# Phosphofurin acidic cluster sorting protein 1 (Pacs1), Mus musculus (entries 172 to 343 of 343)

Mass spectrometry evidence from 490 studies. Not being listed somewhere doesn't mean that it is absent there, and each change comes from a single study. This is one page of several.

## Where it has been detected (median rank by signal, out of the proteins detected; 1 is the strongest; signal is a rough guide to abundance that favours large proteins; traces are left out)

- blood basophils [#2400 of 3700 (1 study)]
- MEF cells [#2900 of 5100 (1 study)]
- LLC cells [#3000 of 5500 (1 study)]
- calvaria [#2700 of 4600 (1 study)]
- MIN6 cells [#3700 of 8300 (1 study)]
- muscle-tendon junction [#2400 of 3400 (1 study)]
- gonadal white adipocytes [#3500 of 7600 (1 study)]
- kidney [#3100 of 6000 (13 studies, middle half 2400 to 3900)]
- podocytes [#3000 of 5500 (2 studies, 2200 to 3900)]
- AML cells [#3100 of 5600 (1 study)]
- Neuro-2a cells [#3500 of 7200 (2 studies, 2800 to 4300)]
- quadriceps muscle [#2700 of 4000 (1 study)]
- embryonic stem cells [#3400 of 6800 (8 studies, middle half 3100 to 3600)]
- IMG microglial cells [#3700 of 7700 (2 studies, 3600 to 3800)]
- pluripotent stem cells [#3500 of 7000 (1 study)]
- skeletal muscle [#3400 of 6500 (3 studies, 2100 to 4200)]
- cortical cultures [#2800 of 4200 (1 study)]
- right ventricle [#3000 of 4900 (3 studies, 910 to 3400)]
- gonadal adipose tissue [#3400 of 6400 (1 study)]
- soleus muscle [#3000 of 5000 (3 studies, 2600 to 3200)]
- immortalized macrophages [#3000 of 4900 (1 study)]
- colon epithelial cells [#3000 of 4700 (1 study)]
- hippocampal graft (Homo sapiens with Mus musculus) [#3800 of 7600 (1 study)]
- lung adenocarcinoma cells [#3200 of 5500 (1 study)]
- splenic red pulp macrophages [#3600 of 6400 (1 study)]
- liver [#3600 of 6400 (12 studies, middle half 2900 to 4100)]
- epididymal white adipose tissue [#3400 of 5500 (4 studies, 2500 to 4000)]
- subcutaneous white adipose tissue [#3600 of 6100 (3 studies, 3500 to 4200)]
- pericytes [#3300 of 5000 (1 study)]
- mIMCD-3 cells [#3300 of 5100 (2 studies, 3000 to 3600)]
- immortalized bone marrow-derived macrophages [#3400 of 5400 (2 studies, 2700 to 4200)]
- skin fibroblasts [#3500 of 5400 (1 study)]
- colon [#4500 of 8800 (3 studies, 3900 to 5400)]
- stomach [#4300 of 7700 (3 studies, 3900 to 4600)]
- gastruloids [#3500 of 5000 (1 study)]
- large intestine [#4200 of 7300 (1 study)]
- cortical astrocytes [#4200 of 6500 (1 study)]
- B16 cells [#3900 of 5600 (1 study)]
- J774A.1 cells [#4000 of 5900 (1 study)]
- paw skin [#4400 of 6900 (2 studies, 3900 to 4800)]
- intestine [#4800 of 7800 (2 studies, 4100 to 5500)]
- NSC-34 cells [#4400 of 6300 (1 study)]
- B16-F10 cells [#5000 of 7400 (1 study)]

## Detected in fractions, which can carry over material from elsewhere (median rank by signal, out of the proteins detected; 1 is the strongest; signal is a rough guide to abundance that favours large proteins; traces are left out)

- striatum, synaptosomes [#570 of 7800 (1 study)]
- cerebral cortex, synaptosomes [#560 of 6400 (2 studies, 520 to 590)]
- cerebral cortex, synaptoneurosomes [#530 of 5500 (2 studies, 460 to 600)]
- blood plasma, extracellular vesicles [#280 of 1500 (1 study)]
- hippocampus, FACS-sorted mossy fiber synaptosomes [#420 of 2400 (1 study)]
- hippocampus, cytosol [#780 of 7800 (1 study)]
- brain, membranes [#560 of 3900 (3 studies, 540 to 640)]
- cerebral cortex, cytosol [#810 of 8200 (1 study)]
- brain, synaptoneurosomes [#590 of 4300 (1 study)]
- striatum synaptosomes, synaptosomes [#490 of 2500 (1 study)]
- hippocampus, synaptosomes [#700 of 5000 (3 studies, 500 to 780)]
- hippocampus, P2 membrane fraction [#580 of 2900 (1 study)]
- cortical neuron neurites, neurites [#760 of 4500 (1 study)]
- frontal cortex, synaptosomes [#640 of 3000 (1 study)]
- hippocampus, autophagic vesicles [#520 of 1800 (1 study)]
- synaptosomes [#750 of 3000 (1 study)]
- brain, mitochondria [#790 of 3100 (1 study)]
- brain, synaptic vesicles [#840 of 3100 (1 study)]
- heart left ventricle, soluble fraction [#1100 of 5500 (1 study)]
- inferior colliculus, synaptosome-enriched P2 fraction [#1100 of 4700 (1 study)]
- bone marrow, membranes [#1700 of 8900 (1 study)]
- bone marrow neutrophils, neutrophil extracellular traps [#1300 of 4600 (1 study)]
- cortical neuron soma, soma [#1500 of 5800 (1 study)]
- bone marrow, cytoplasm [#1700 of 7300 (1 study)]
- brain endothelial cells, extracellular vesicles [#1400 of 4900 (1 study)]

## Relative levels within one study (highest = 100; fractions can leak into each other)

- glomerular endothelial cells 100, podocytes 31, mesangial cells 31
- brain 100, kidney 19, liver 13
- thymus 100, spleen 55, lung 21
- 8-cell embryo 100, late 2-cell embryo 94, 4-cell embryo 88, morula 87, down to blastocyst 49
- cultured microglia 100, microglia 44, BV-2 cells 28
- brain 100, kidney 25, liver 23
- brain 100, lung 40, bone marrow 32, spleen 32, down to liver 10
- dorsal root ganglion 100, dorsal spinal cord 67, sciatic nerve 25, paw skin 5
- frontal cortex 100, hippocampus 99, striatum 98, septum 88, down to cerebellum 45
- fractions of 4T1 cells: large extracellular vesicles 100, blebbisomes 83, small extracellular vesicles 77, 2800 g pellet 47, down to motile vesicles 28

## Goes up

- splenic CD23+ B cells from mice, purified and stimulated in vitro | TLR9 ligand added vs none, in wild-type B cells stimulated with anti-IgM and anti-CD40 | 1.3× (n=4)
- splenic CD23+ B cells from mice, purified and stimulated in vitro | TLR9 ligand added vs none, in Rock1 knockout B cells stimulated with anti-IgM and anti-CD40 | 1.4× (n=4)
- mouse embryonic fibroblasts and early iPSC colonies during reprogramming with Yamanaka factors | day 3 vs day 0 of reprogramming, wild-type | 1.9× (n=3)
- mouse embryonic fibroblasts and early iPSC colonies during reprogramming with Yamanaka factors | day 3 vs day 0 of reprogramming, CYLD-deficient | 2.2× (n=3)
- epiblast-like cells differentiated for 48 h from mouse J1 embryonic stem cells vs naive mouse J1 embryonic stem cells cultured in 2i/LIF | epiblast-like cells (48 h differentiation) vs naive embryonic stem cells, both wild type | 1.9× (n=3)
- mouse embryonic stem cell-derived gastruloids | 120 h vs 0 h | 2.2× (n=3)
- mouse embryonic stem cell-derived gastruloids | 72 h vs 0 h | 1.5× (n=3)
- mouse embryonic stem cell-derived gastruloids | 96 h vs 0 h | 1.6× (n=3)
- neutrophils differentiated from mouse Hoxb8 cells for 4 days vs mouse Hoxb8 cell-derived progenitors, before differentiation | day 4 neutrophils vs day 0 progenitors, control cells | 2.8× (n=3)
- cultured mouse keratinocytes co-cultured with dermal fibroblasts | Foxn1 overexpression vs GFP control, both in normoxia | 2.1×
- mouse kidney medullary (KM) cells | ethanol vs untreated, in wild-type cells | 2.9× (n=3)
- livers of adult female mice after 24 h fasting | hepatocyte Tsc1 knockout with RagA GTP vs wild type | 1.3× (n=4)
- cytoplasmic fraction of livers from 3-month-old C57BL/6 mice | hepatocyte-specific Atg7 knockout vs control | 3×
- allograft tumors of mouse melanoma cells grown in C57BL/6 mice | Ndufs4 knockout vs non-targeting control | 1.3× (n=4)
- oocyte-like cells (mini-oocytes) induced in culture from mouse embryonic stem cells vs fully grown oocytes collected from ovaries of mice | 4F mini-oocytes (day 21) vs in vivo fully grown oocytes | 2.2× (n=3)
- oocyte-like cells (mini-oocytes) induced in culture from mouse embryonic stem cells vs fully grown oocytes collected from ovaries of mice | 8F mini-oocytes (day 21) vs in vivo fully grown oocytes | 1.7× (n=3)
- neocortex lysate of CD-1 mice | E15.5 vs E14 | 2× (n=3)

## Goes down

- primary B cells from mouse lymph nodes, activated in culture | LPS + IL-4 stimulation vs naive | 2.8× (n=3)
- primary B cells from mouse lymph nodes | activated vs naive | 2.4× (n=3)
- CD19+ B cells sorted from lymph nodes of adult C57BL/6 mice | LPS and IL-4 (24 h) vs naive | 1.9× (n=3)
- B cells purified from lymph nodes of adult C57BL/6 mice | anti-CD40 + IL-4 (40 h) vs naive | 2.9× (n=3)
- B cells purified from lymph nodes of adult C57BL/6 mice | anti-IgM (40 h) vs naive | 2.3× (n=3)
- B cells purified from lymph nodes of adult C57BL/6 mice | anti-IgM + anti-CD40 (40 h) vs naive | 2.6× (n=3)
- B cells purified from lymph nodes of adult C57BL/6 mice | anti-IgM + anti-CD40 + IL-4 (40 h) vs naive | 3.2× (n=3)
- B cells purified from lymph nodes of adult C57BL/6 mice | anti-IgM + IL-4 (40 h) vs naive | 3.2× (n=3)
- blastocysts from C57BL/6J female x PWK/PhJ male mice, cultured in vitro from 8-cell embryos vs full-grown oocytes of C57BL/6J female mice | blastocyst vs full-grown oocyte | quantified only in Full-grown oocyte (n=2)
- primary CD4+ T cells from mice transduced with an empty vector | CD3/CD28 activation for 48 h vs non-stimulated, empty vector | 1.9× (n=4)
- CD8+ T cells from wild-type mice | CD3/CD28 stimulation for 48 h vs not stimulated, Foxk1 knockout | 2× (n=4)
- EpCAM+ colonic epithelial cells sorted from distal colon of C57BL/6 mice | wild-type C. rodentium-attached cells (6 dpi) vs uninfected | 1.7× (n=3)
- EpCAM+ colonic epithelial cells sorted from distal colon of C57BL/6 mice | CRM12 C. rodentium-attached cells (6 dpi) vs uninfected | 1.6× (n=3)
- mouse embryonic fibroblasts and early iPSC colonies during reprogramming with Yamanaka factors | CYLD-deficient vs wild-type, day 3 of reprogramming | 1.5× (n=3)
- immortalized mouse macrophages (wild type) | LPS (24 h) vs untreated | 3× (n=3)
- intestinal epithelial cells isolated from the colon of mice | wild-type Citrobacter rodentium infection vs uninfected | 1.4× (n=2)
- kidney of C57BL/6J mice | 4 weeks vs 1 week of age | 2.1× (n=10)
- mouse embryonic fibroblast (MEF) cells | osmotic stress (sucrose 450 mosm/L, 24 h) vs control medium, both Bpgm knockdown | 1.6× (n=5)
- naive CD4+ T cells purified from spleens of mice | 24 h activation with anti-CD3/CD28 vs resting, young mice | 1.9× (n=3)
- YFP-high sorted Purkinje neurons of mice | Mfn2 knockout vs control, at 8 weeks | 3.2× (n=3)
- synaptic membrane fraction from striatum of mice | glutamatergic neuron-specific Fbxo7 knockout vs wild type | 1.9× (n=3)
- subcutaneous white adipose tissue of adult male C57BL/6 mice | high-fat diet vs control diet | 1.6× (n=6)

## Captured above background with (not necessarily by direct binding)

- anti-14-3-3θ pull-downs from cortex of 3-month-old mice vs rabbit IgG control pull-downs from cortex of 3-month-old mice | anti-14-3-3θ pull-down vs rabbit IgG pull-down in Cre control mice | quantified only in Cre control (n=12)
- streptavidin pull-downs of biotinylated proteins from cultured mouse embryonic cortical neurons | Myc-BirA*-TRIM9 deltaRING pull-down vs Myc-BirA* alone | 2.7× (n=2)
- streptavidin pull-downs of biotinylated proteins from cultured mouse embryonic cortical neurons | Myc-BirA*-TRIM67 deltaRING pull-down vs Myc-BirA* alone | 2.4× (n=2)
- streptavidin pull-downs from striatum of adult mice with APEX2 expressed in dopaminergic neurons | APEX2 labeling vs APEX2-negative control | quantified only in Str APEX2 (n=4)

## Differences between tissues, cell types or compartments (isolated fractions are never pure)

- extracellular vesicles from mouse 4T1 breast cancer cells | MoVes vs small EVs | 2.3× lower (n=3)
- extracellular vesicles from mouse 4T1 breast cancer cells | MoVes vs large EVs | 4.1× lower (n=3)
- Mus musculus | brain capillary fraction vs whole brain lysate | 3.5× lower (n=4)
- Mus musculus | isolated brain endothelial cells vs full brain tissue | 4× lower (n=4)
- Mus musculus synaptic membranes | cerebellum vs hippocampus, males | 2.8× lower (n=4)
- Mus musculus | cerebellum vs frontal cortex | 2.3× lower (n=8)
- Mus musculus | kidney vs brain | 5.4× lower (n=2)
- Mus musculus | kidney vs brain | 4.1× lower (n=2)
- Mus musculus nuclear extract | kidney vs liver, ZT7 | 1.8× higher (n=3)
- Mus musculus nuclear extract | kidney vs liver, ZT10 | 2.5× higher (n=3)
- heart tissue of mice | left atrium vs left ventricle | 1.5× lower (n=3)
- Mus musculus | liver vs brain | 7.6× lower (n=2)
- Mus musculus | liver vs brain | 4.4× lower (n=2)
- Mus musculus nuclear extract | lung vs liver, ZT7 | 5.6× higher (n=3)
- Mus musculus nuclear extract | lung vs liver, ZT10 | 7.2× higher (n=3)
- Mus musculus | mesangial cells vs endothelial cells | 2.9× lower (n=5)
- mouse neural stem cells | nucleus vs cytosol | 1.8× lower (n=4)
- Mus musculus | podocytes vs endothelial cells | 3× lower (n=5)
- Mus musculus | outer nuclear layer vs photoreceptor segments, in control mice | 1.7× lower (n=6)
- Mus musculus T-cell blasts | TIS vs parental cell lysate | 4.8× higher (n=3)
- Mus musculus T-cell blasts | exosomes vs parental cell lysate | 2.1× higher (n=3)

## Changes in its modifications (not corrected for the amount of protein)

- S28 phosphorylation (Q8K212): mouse Ba/F3 pro-B cells expressing JAK2 | JAK2 V617F vs wild-type JAK2, both untreated | 1.7× higher (n=4)
- S28 phosphorylation (Q8K212): mouse Ba/F3 pro-B cells expressing JAK2 | ruxolitinib and EPO vs EPO alone, wild-type JAK2 | 1.6× higher (n=4)
- S318 phosphorylation (Q8K212): quiescent primary lung fibroblasts from mice, grown to confluence in culture | 32 °C vs 37 °C, both in 350 mOsm/l medium | 2.6× lower (n=2)
- S353 phosphorylation (Q8K212): mouse NIH3T3 cell clones stably expressing human Erk1 | BVD-523 vs no inhibitor, Erk1 R84S, day 3 | 2× lower (n=3)
- S428 phosphorylation (Q8K212): mouse embryonic stem cells grown in SILAC medium | etoposide (0.5 µM, 4 h) vs untreated | 2.4× lower (n=2)
- S428 phosphorylation (Q8K212): cultured hippocampal neurons from mouse embryos (DIV21) | high KCl (56 mM, 5 min) vs low KCl (5.6 mM, 5 min) | 2.6× lower (n=4)
- S493 phosphorylation (Q8K212): cortex of 4-6 week-old mice | TrkC D240A;D242A knock-in vs wild type | 1.4× higher (n=4)
- S493 phosphorylation (Q8K212): cultured hippocampal neurons from mouse embryos (DIV21) | high KCl (56 mM, 5 min) vs low KCl (5.6 mM, 5 min) | 3.7× lower (n=4)
- S493 phosphorylation (Q8K212): hippocampus of 4-week-old mice | TrkC D240A;D242A knock-in vs wild type | 1.6× higher (n=4)
- S493 phosphorylation (Q8K212): mouse NIH3T3 cell clones stably expressing human Erk1 | day 3 vs day 1 after plating, wild-type Erk1 | 3.4× lower (n=3)
- S493 phosphorylation (Q8K212): mouse NIH3T3 cell clones stably expressing human Erk1 | day 3 vs day 1 after plating, Erk1 R84H | 4× lower (n=3)
- S508 phosphorylation (Q8K212): hippocampus of 4-week-old mice | TrkC D240A;D242A knock-in vs wild type | 1.4× higher (n=4)
- S517 phosphorylation (Q8K212): quiescent primary lung fibroblasts from mice, grown to confluence in culture | 32 °C vs 37 °C, both in 350 mOsm/l medium | 1.6× lower (n=2)
- S526 phosphorylation (Q8K212): brain (anterior left hemisphere) of mice | P301S (PS19) tauopathy model vs wild type | 2.2× higher (n=4)
- S526 phosphorylation (Q8K212): cortex of 4-6 week-old mice | TrkC D240A;D242A knock-in vs wild type | 1.5× higher (n=4)
- S527 phosphorylation (Q8K212): mouse Ba/F3 pro-B cells expressing JAK2 V617F | Ybx1 shRNA knockdown vs non-targeting shRNA | 3.3× higher (n=4)
- S527 phosphorylation (Q8K212): cultured hippocampal neurons from mouse embryos (DIV21) | high KCl (56 mM, 5 min) vs low KCl (5.6 mM, 5 min) | 1.7× higher (n=4)
- S527+S532 phosphorylation (Q8K212): cortex of 4-6 week-old mice | TrkC D240A;D242A knock-in vs wild type | 1.4× lower (n=4)
- S529 phosphorylation (Q8K212): mouse embryonic stem cells (E14TG2a) differentiated towards epiblast-like cells | 72 h of epiblast-like cell induction vs untreated | quantified only in 72 h (n=4)
- S529 phosphorylation (Q8K212): cultured hippocampal neurons from mouse embryos (DIV21) | high KCl (56 mM, 5 min) vs low KCl (5.6 mM, 5 min) | 1.5× higher (n=4)
- S538 and/or T539 phosphorylation (Q8K212): mouse 3T3-L1 adipocytes differentiated in culture | dexamethasone vs untreated, both insulin-stimulated | 2.2× lower (n=4)
- S538 and/or T539 phosphorylation (Q8K212): mouse 3T3-L1 adipocytes differentiated in culture | dexamethasone vs untreated, both unstimulated | 3.2× lower (n=4)
- T427 phosphorylation (Q8K212): cultured hippocampal neurons from mouse embryos (DIV21) | high KCl (56 mM, 5 min) vs low KCl (5.6 mM, 5 min) | 2× lower (n=4)
- T44 phosphorylation (Q8K212): mouse Ba/F3 pro-B cells expressing JAK2 | JAK2 V617F vs wild-type JAK2, both untreated | 2.1× higher (n=4)
- T44 phosphorylation (Q8K212): mouse Ba/F3 pro-B cells expressing JAK2 V617F | Ybx1 shRNA knockdown vs non-targeting shRNA | 2.5× higher (n=4)
- T44 phosphorylation (Q8K212): ULK1/ULK2 double knockout mouse embryonic fibroblasts | HBSS starvation (1 h) vs fed DMEM, in ULK1-re-expressing cells | 1.6× higher (n=5)
- T44 phosphorylation (Q8K212): mouse embryonic stem cells (E14TG2a) differentiated towards epiblast-like cells | 72 h of epiblast-like cell induction vs untreated | 4.2× higher (n=4)
- T502 phosphorylation (Q8K212): left ventricle tissue of adult mice | enalapril and metoprolol vs saline, in sham-operated mice | 1.9× higher (n=6)
- T502 phosphorylation (Q8K212): cultured hippocampal neurons from mouse embryos (DIV21) | high KCl (56 mM, 5 min) vs low KCl (5.6 mM, 5 min) | 1.6× lower (n=4)
- T509 phosphorylation (Q8K212): cortex of 4-6 week-old mice | TrkC D240A;D242A knock-in vs wild type | 1.5× higher (n=4)